## 2-hydroxyacyl-CoA lyase 2 (ILVBL), Bos taurus

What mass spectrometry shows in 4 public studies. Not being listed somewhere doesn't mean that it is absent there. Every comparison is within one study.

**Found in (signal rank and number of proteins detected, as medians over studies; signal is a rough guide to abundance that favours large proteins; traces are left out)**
myoblasts	rank 1200 of 4800 (1 study)
kidney	rank 1300 of 5200 (1 study)
granulosa cells	rank 2900 of 4100 (1 study)
arcuate nucleus	rank 3000 of 4300 (1 study)